## pgp-6 p-GlycoProtein related, Caenorhabditis elegans

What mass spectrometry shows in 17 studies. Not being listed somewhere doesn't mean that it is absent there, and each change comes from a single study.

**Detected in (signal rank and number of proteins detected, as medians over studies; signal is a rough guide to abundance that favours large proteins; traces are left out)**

  adult worm | #780 of 2100 (1 study)
  intestine | #990 of 2100 (1 study)
  whole animal | #2000 of 5500 (2 studies, 1400 to 2500)
  whole organism | #2200 of 4000 (6 studies, 520 to 3200)
  whole body | #2900 of 5100 (4 studies, 820 to 3100)
  young adult | #3100 of 5200 (2 studies, 2900 to 3200)

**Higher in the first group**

  single whole adult Caenorhabditis elegans worms; adult day 10 vs adult day 1: 3.2× (n=10)
  single whole adult Caenorhabditis elegans worms; adult day 5 vs adult day 1: 2× (n=11)
  single whole adult Caenorhabditis elegans worms; adult day 10 vs adult day 5: 1.5× (n=10)
  whole L1 larvae of Caenorhabditis elegans (wild type N2); UV-B (60 mJ/cm2, 6 h) vs mock treatment: 2.2× (n=5)
  whole L1 larvae of Caenorhabditis elegans lin-52(n771) mutants; UV-B (60 mJ/cm2, 6 h) vs mock treatment: 2.9× (n=5)
  insoluble protein aggregates from Caenorhabditis elegans; day 6 vs day 0, wild type: 27× (n=3)
  whole adult C. elegans worms; day 5 vs day 1 of adulthood, wild type: 2.5× (n=4)
  whole adult C. elegans worms; day 15 vs day 1 of adulthood, wild type: 8.3× (n=4)
  young adult Caenorhabditis elegans worms; vhl-1(ok161) mutant vs wild type: 4× (n=3)

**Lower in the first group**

  whole Caenorhabditis elegans worms; ufd-3 mutant vs wild type: 3.5× (n=3)
  whole adult C. elegans worms; daf-2(e1370) vs wild type, both at day 15 of adulthood: 3.7× (n=4)

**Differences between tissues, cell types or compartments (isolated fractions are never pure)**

  Caenorhabditis elegans; gonad vs intestine, tissue pooled from five worms: quantified only in intestine, 5 worms (n=4)
  Caenorhabditis elegans; gonad vs intestine: quantified only in intestine (n=3)